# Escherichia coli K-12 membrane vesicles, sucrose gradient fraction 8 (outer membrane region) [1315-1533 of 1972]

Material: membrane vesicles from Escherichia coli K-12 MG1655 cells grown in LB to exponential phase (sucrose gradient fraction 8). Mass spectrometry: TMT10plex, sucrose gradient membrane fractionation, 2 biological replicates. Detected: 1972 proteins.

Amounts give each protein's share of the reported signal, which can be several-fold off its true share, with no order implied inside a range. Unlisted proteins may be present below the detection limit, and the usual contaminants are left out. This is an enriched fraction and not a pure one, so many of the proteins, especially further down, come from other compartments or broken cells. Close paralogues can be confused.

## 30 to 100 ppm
Symbol,Protein name
aat,Leucyl/phenylalanyl-tRNA--protein transferase
abpA,Anti-bacteriophage protein A
aceK,Isocitrate dehydrogenase kinase/phosphatase
actP,Cation/acetate symporter ActP
adeP,Adenine permease AdeP
agp,Glucose-1-phosphatase
amiB,N-acetylmuramoyl-L-alanine amidase AmiB
amiC,N-acetylmuramoyl-L-alanine amidase AmiC
amn,AMP nucleosidase
ampE,Protein AmpE
appY,HTH-type transcriptional regulator AppY
artM,Arginine ABC transporter permease protein ArtM
artQ,Arginine ABC transporter permease protein ArtQ
asnC,Regulatory protein AsnC
bdcA,Cyclic-di-GMP-binding biofilm dispersal mediator protein
betA,Oxygen-dependent choline dehydrogenase
betT,High-affinity choline transport protein
bioD2,ATP-dependent dethiobiotin synthetase BioD 2
btuF,Vitamin B12-binding protein
carA,Carbamoyl phosphate synthase small chain
ccmC,Heme exporter protein C
cdaR,Carbohydrate diacid regulator
cecR,HTH-type transcriptional dual regulator CecR
chaA,Sodium-potassium/proton antiporter ChaA
chbC,"PTS system N,N'-diacetylchitobiose-specific EIIC component"
clsB,Cardiolipin synthase B
clsC,Cardiolipin synthase C
cmoM,tRNA 5-carboxymethoxyuridine methyltransferase
cobB,NAD-dependent protein deacylase
corC,Magnesium and cobalt efflux protein CorC
cspA,Cold shock protein CspA
cvpA,Colicin V production protein
cyoC,Cytochrome bo(3) ubiquinol oxidase subunit 3
cysZ,Sulfate transporter CysZ
dapA,4-hydroxy-tetrahydrodipicolinate synthase
darP,Dual-action ribosomal maturation protein DarP
dbpA,ATP-dependent RNA helicase DbpA
def,Peptide deformylase
dgcE,Probable diguanylate cyclase DgcE
dksA,RNA polymerase-binding transcription factor DksA
dmsD,Tat proofreading chaperone DmsD
dnaC,Replicative helicase loader DnaC
emrD,Multidrug resistance protein D
entB,Enterobactin synthase component B
evgA,DNA-binding transcriptional activator EvgA
fadM,Long-chain acyl-CoA thioesterase FadM
fbaB,Fructose-bisphosphate aldolase class 1
fecD,Fe(3+) dicitrate transport system permease protein FecD
fepC,Ferric enterobactin transport ATP-binding protein FepC
fetA,Probable iron export ATP-binding protein FetA
fhuD,Iron(3+)-hydroxamate-binding protein FhuD
fimB,Type 1 fimbriae regulatory protein FimB
fis,DNA-binding protein Fis
flgI,Flagellar P-ring protein
fliG,Flagellar motor switch protein FliG
fliP,Flagellar biosynthetic protein FliP
folD,Bifunctional protein FolD
folE,GTP cyclohydrolase 1
frdD,Fumarate reductase subunit D
frmB,S-formylglutathione hydrolase FrmB
fucK,L-fuculokinase
fumC,Fumarate hydratase class II
fumD,Fumarase D
gadA,Glutamate decarboxylase alpha
gatB,PTS system galactitol-specific EIIB component
glgC,Glucose-1-phosphate adenylyltransferase
glnH,Glutamine-binding periplasmic protein
glpG,Rhomboid protease GlpG
glsA2,Glutaminase 2
gltJ,Glutamate/aspartate import permease protein GltJ
gntP,High-affinity gluconate transporter
grxB,Glutaredoxin 2
gsiC,Glutathione transport system permease protein GsiC
hdfR,HTH-type transcriptional regulator HdfR
hrpB,ATP-dependent RNA helicase HrpB
hslO,33 kDa chaperonin
hupA,DNA-binding protein HU-alpha
iscR,HTH-type transcriptional regulator IscR
iscU,Iron-sulfur cluster assembly scaffold protein IscU
kduD,2-dehydro-3-deoxy-D-gluconate 5-dehydrogenase
lasT,Uncharacterized tRNA/rRNA methyltransferase LasT
lipB,Octanoyltransferase
livF,High-affinity branched-chain amino acid transport ATP-binding protein LivF
livG,High-affinity branched-chain amino acid transport ATP-binding protein LivG
lldP,L-lactate permease
lplT,Lysophospholipid transporter LplT
lsrA,Autoinducer 2 import ATP-binding protein LsrA
malG,Maltose/maltodextrin transport system permease protein MalG
manY,PTS system mannose-specific EIIC component
mdoC,Glucans biosynthesis protein C
melA,Alpha-galactosidase
metI,D-methionine transport system permease protein MetI
mntH,Divalent metal cation transporter MntH
mntP,Probable manganese efflux pump MntP
moeA,Molybdopterin molybdenumtransferase
mukE,Chromosome partition protein MukE
murD,UDP-N-acetylmuramoylalanine--D-glutamate ligase
murQ,N-acetylmuramic acid 6-phosphate etherase
nanE,Putative N-acetylmannosamine-6-phosphate 2-epimerase
narI,Respiratory nitrate reductase 1 gamma chain
narQ,Nitrate/nitrite sensor protein NarQ
nfrB,Bacteriophage adsorption protein B
nikC,Nickel transport system permease protein NikC
nikE,Nickel import ATP-binding protein NikE
nrdR,Transcriptional repressor NrdR
nuoE,NADH-quinone oxidoreductase subunit E
paaX,Transcriptional repressor PaaX
pbpC,Penicillin-binding protein 1C
pepQ,Xaa-Pro dipeptidase
pheP,Phenylalanine-specific permease
phnO,Aminoalkylphosphonate N-acetyltransferase
ppa,Inorganic pyrophosphatase
ppiC,Peptidyl-prolyl cis-trans isomerase C
pqiA,Intermembrane transport protein PqiA
proA,Gamma-glutamyl phosphate reductase
proC,Pyrroline-5-carboxylate reductase
psuG,Pseudouridine-5'-phosphate glycosidase
ptsH,Phosphocarrier protein HPr
purH,Bifunctional purine biosynthesis protein PurH
purL,Phosphoribosylformylglycinamidine synthase
purN,Phosphoribosylglycinamide formyltransferase
pyrB,Aspartate carbamoyltransferase catalytic subunit
queE,7-carboxy-7-deazaguanine synthase
rbsB,Ribose import binding protein RbsB
recC,RecBCD enzyme subunit RecC
recN,DNA repair protein RecN
ribE,"6,7-dimethyl-8-ribityllumazine synthase"
rimP,Ribosome maturation factor RimP
rlmB,23S rRNA (guanosine-2'-O-)-methyltransferase RlmB
rna,Ribonuclease I
rng,Ribonuclease G
rpiA,Ribose-5-phosphate isomerase A
rpmI,Large ribosomal subunit protein bL35
rsfS,Ribosomal silencing factor RsfS
rsgA,Small ribosomal subunit biogenesis GTPase RsgA
rsmD,Ribosomal RNA small subunit methyltransferase D
rsxB,Ion-translocating oxidoreductase complex subunit B
shiA,Shikimate transporter
slyD,FKBP-type peptidyl-prolyl cis-trans isomerase SlyD
sodB,Superoxide dismutase [Fe]
speB,Agmatinase
ssb,Single-stranded DNA-binding protein
sseA,3-mercaptopyruvate sulfurtransferase
sstT,Serine/threonine transporter SstT
sufC,Probable ATP-dependent transporter SufC
tadA,tRNA-specific adenosine deaminase
tar,Methyl-accepting chemotaxis protein II
thrB,Homoserine kinase
tpiA,Triosephosphate isomerase
trmA,tRNA/tmRNA (uracil-C(5))-methyltransferase
tsgA,Protein TsgA
tyrP,Tyrosine-specific transport system
ubiC,Chorismate pyruvate-lyase
uhpA,Transcriptional regulatory protein UhpA
uhpB,Signal transduction histidine-protein kinase/phosphatase UhpB
usg,USG-1 protein
ushA,Protein UshA
uspD,Universal stress protein D
uxuR,Uxu operon transcriptional regulator
waaB,"Lipopolysaccharide 1,6-galactosyltransferase"
yadE,Uncharacterized protein YadE
yadS,UPF0126 inner membrane protein YadS
yagE,Putative 2-dehydro-3-deoxy-D-gluconate aldolase YagE
yajQ,Nucleotide-binding protein YajQ
ybaT,Inner membrane transport protein YbaT
ybhR,Probable multidrug ABC transporter permease YbhR
ybhS,Probable multidrug ABC transporter permease YbhS
ybiW,Probable dehydratase YbiW
ybjJ,Inner membrane protein YbjJ
ycdY,Chaperone protein YcdY
ycgL,Protein YcgL
yciB,Inner membrane-spanning protein YciB
yciH,Uncharacterized protein YciH
ydcI,Uncharacterized HTH-type transcriptional regulator YdcI
ydcT,Uncharacterized ABC transporter ATP-binding protein YdcT
ydhF,Oxidoreductase YdhF
yeaH,UPF0229 protein YeaH
yebC,Probable transcriptional regulatory protein YebC
yebE,Inner membrane protein YebE
yehR,Uncharacterized lipoprotein YehR
yeiE,Uncharacterized HTH-type transcriptional regulator YeiE
yeiS,Uncharacterized protein YeiS
yfbR,5'-deoxynucleotidase YfbR
yfbS,Uncharacterized transporter YfbS
yfbV,UPF0208 membrane protein YfbV
yfcC,Putative basic amino acid antiporter YfcC
yfdC,Inner membrane protein YfdC
yffR,Uncharacterized protein YffR
yfgH,Uncharacterized lipoprotein YfgH
ygdQ,UPF0053 inner membrane protein YgdQ
yggN,Uncharacterized protein YggN
yggS,Pyridoxal phosphate homeostasis protein
yhaH,Inner membrane protein YhaH
yheT,Putative esterase YheT
yhhA,Uncharacterized protein YhhA
yhiM,Inner membrane protein YhiM
yhjD,Inner membrane protein YhjD
yhjV,Inner membrane transport protein YhjV
yibH,Inner membrane protein YibH
yibL,Uncharacterized protein YibL
yicN,Uncharacterized protein YicN
yieE,Uncharacterized protein YieE
yjeM,Inner membrane transporter YjeM
yjgM,Uncharacterized N-acetyltransferase YjgM
yjhU,Uncharacterized transcriptional regulator YjhU
ymfE,Uncharacterized protein YmfE
ynaE,Uncharacterized protein YnaE
ynbB,Uncharacterized protein YnbB
ynfF,Probable dimethyl sulfoxide reductase chain YnfF
yoaE,UPF0053 inner membrane protein YoaE
yobD,UPF0266 membrane protein YobD
yqeF,Probable acetyl-CoA acetyltransferase
yqjI,Transcriptional regulator YqjI
yraQ,UPF0718 protein YraQ
yraR,Putative NAD(P)-binding protein YraR
ytfK,Uncharacterized protein YtfK
ytfP,Gamma-glutamylcyclotransferase family protein YtfP
zraS,Sensor histidine kinase ZraS
zupT,Zinc transporter ZupT